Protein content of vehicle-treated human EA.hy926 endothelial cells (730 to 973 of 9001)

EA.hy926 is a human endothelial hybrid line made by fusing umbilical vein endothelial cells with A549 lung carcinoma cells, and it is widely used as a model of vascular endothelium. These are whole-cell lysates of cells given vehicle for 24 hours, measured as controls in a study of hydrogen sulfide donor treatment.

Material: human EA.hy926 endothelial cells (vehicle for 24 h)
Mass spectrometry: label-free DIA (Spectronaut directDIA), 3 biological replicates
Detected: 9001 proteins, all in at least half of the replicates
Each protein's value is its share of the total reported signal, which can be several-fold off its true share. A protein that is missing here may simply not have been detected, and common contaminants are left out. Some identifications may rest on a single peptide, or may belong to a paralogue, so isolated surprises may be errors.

rank	gene	abundance (%)
730	LETM1	0.026
731	GABARAPL2	0.026
732	TNKS1BP1	0.026
733	YES1	0.026
734	USP14	0.026
735	SBDS	0.026
736	MME	0.026
737	SYNE2	0.026
738	HDLBP	0.026
739	MRPL45	0.026
740	AP2A1	0.026
741	XPO1	0.026
742	KPNA2	0.026
743	PTGES3	0.026
744	SSB	0.026
745	SPCS2	0.026
746	GPRC5A	0.026
747	AFG3L2	0.026
748	NDUFS1	0.026
749	ATL3	0.026
750	ACTR3	0.025
751	PGLS	0.025
752	ALYREF	0.025
753	DLAT	0.025
754	SKP1	0.025
755	ECSCR	0.025
756	ACTR2	0.025
757	MAGED2	0.025
758	THOC2	0.025
759	MRPL11	0.025
760	CTNND1	0.025
761	SMC4	0.025
762	THRAP3	0.025
763	ARL6IP5	0.025
764	CTSA	0.025
765	CTNNB1	0.025
766	IPO5	0.025
767	VPS35	0.025
768	J3QS10	0.025
769	VRK1	0.025
770	SWAP70	0.025
771	PGAM5	0.025
772	RPL39/RPL39P5	0.025
773	SLC25A24	0.025
774	HMGB3	0.025
775	RPL18A	0.025
776	SSR4	0.025
777	PSMB3	0.025
778	ECI2	0.025
779	CFAP74	0.025
780	EIF5B	0.025
781	UBE2N	0.025
782	PSMD8	0.025
783	ERLIN1	0.024
784	EEF1E1	0.024
785	DDX19A	0.024
786	PKN1	0.024
787	ATP5PD	0.024
788	LAS1L	0.024
789	SRI	0.024
790	CHD4	0.024
791	ITGA3	0.024
792	MAP1S	0.024
793	RPL19	0.024
794	SEPTIN7	0.024
795	AGPS	0.024
796	MAVS	0.024
797	CAVIN2	0.024
798	NIT2	0.024
799	CTSC	0.024
800	PELP1	0.024
801	USP10	0.024
802	SLC25A6	0.024
803	CAD	0.024
804	TOMM40	0.024
805	HCFC1	0.024
806	RPL17	0.024
807	NAMPT	0.024
808	CSTF2	0.024
809	D3DPU2	0.024
810	NUP205	0.024
811	RPS27	0.024
812	ANXA3	0.024
813	YARS1	0.024
814	CDC5L	0.024
815	GSPT1	0.024
816	CRIP2	0.024
817	ATP5MK	0.023
818	UQCRB	0.023
819	PARVA	0.023
820	HEATR1	0.023
821	CLIC4	0.023
822	EIF3C	0.023
823	ERLIN2	0.023
824	COPB2	0.023
825	A8K8F0	0.023
826	TMEM109	0.023
827	FAM107B	0.023
828	TMA7	0.023
829	CPA4	0.023
830	PDLIM7	0.023
831	STRBP	0.023
832	PARK7	0.023
833	RHOA	0.023
834	SART1	0.023
835	CPSF6	0.023
836	NSF	0.023
837	BPGM	0.023
838	PPA1	0.023
839	NIBAN2	0.023
840	RPL14	0.023
841	RARS1	0.023
842	PSMF1	0.023
843	GARS1	0.023
844	BAX	0.023
845	PSPC1	0.023
846	CD2BP2	0.023
847	FUBP3	0.023
848	FKBP2	0.022
849	TPT1	0.022
850	ERH	0.022
851	TSN	0.022
852	HCLS1	0.022
853	SNRNP70	0.022
854	SNTB2	0.022
855	EIF4G2	0.022
856	BASP1	0.022
857	MRPL18	0.022
858	CPT1A	0.022
859	NAGK	0.022
860	DAP3	0.022
861	COPB1	0.022
862	HMGA1	0.022
863	GSTK1	0.022
864	UBTF	0.022
865	CUL4B	0.022
866	SRP54	0.022
867	CKAP5	0.022
868	BOP1	0.022
869	PTMA	0.022
870	NDUFA3	0.022
871	IDH2	0.022
872	RRAS2	0.022
873	PFDN1	0.022
874	PTMS	0.022
875	CBX5	0.022
876	PSMB7	0.022
877	RAB34	0.022
878	CEP170	0.022
879	ATP6V1A	0.022
880	ACIN1	0.022
881	CSRP1	0.022
882	CSDE1	0.022
883	DNAJC10	0.022
884	CFAP20	0.022
885	BCLAF1	0.022
886	SUB1	0.022
887	NUTF2	0.022
888	SET	0.022
889	TRIP10	0.022
890	ALDH3A2	0.022
891	ATAD3A	0.022
892	ANP32A	0.022
893	NDUFB5	0.021
894	SPR	0.021
895	COX7C	0.021
896	DDB2	0.021
897	PFDN2	0.021
898	SH3BGRL	0.021
899	HPCAL1	0.021
900	I1SRC5	0.021
901	ELOC	0.021
902	EWSR1	0.021
903	EIF4G1	0.021
904	PTBP1	0.021
905	SLC25A13	0.021
906	TFAM	0.021
907	MRE11	0.021
908	SPTLC1	0.021
909	ARPC1B	0.021
910	TM9SF4	0.021
911	C3orf20	0.021
912	CLNS1A	0.021
913	SCRIB	0.021
914	NMT1	0.021
915	MYBBP1A	0.021
916	RFC5	0.021
917	DDB1	0.021
918	PTPN1	0.021
919	NAP1L1	0.021
920	IDH1	0.021
921	DNAJC8	0.021
922	XPOT	0.021
923	RAB35	0.021
924	GJA1	0.021
925	NLN	0.021
926	DCTN2	0.021
927	FAM98B	0.021
928	SMC1A	0.021
929	TXN	0.021
930	NT5E	0.021
931	TOMM70	0.021
932	ACP1	0.021
933	ERAP1	0.021
934	CYFIP1	0.021
935	B2RDE8	0.021
936	TPR	0.021
937	MRPL22	0.021
938	EMG1	0.021
939	IMMT	0.021
940	ESYT2	0.021
941	PDLIM5	0.021
942	GALNT1	0.021
943	TM9SF2	0.021
944	TMX4	0.021
945	IARS2	0.021
946	CDK11B	0.021
947	NOLC1	0.02
948	ACOT9	0.02
949	MMP14	0.02
950	DNMT1	0.02
951	LAMC1	0.02
952	DARS2	0.02
953	GALK1	0.02
954	H3BN98	0.02
955	SNRPGP15/SNRPG	0.02
956	CPNE3	0.02
957	PML	0.02
958	WDR77	0.02
959	LRRC47	0.02
960	ARPC5L	0.02
961	FDPS	0.02
962	EIF1	0.02
963	SNRPE	0.02
964	GBE1	0.02
965	GBA1	0.02
966	CNPY2	0.02
967	SEC24C	0.02
968	ADISSP	0.02
969	RBM4	0.02
970	MSH6	0.02
971	GALNT2	0.02
972	PFKL	0.02
973	NHERF1	0.02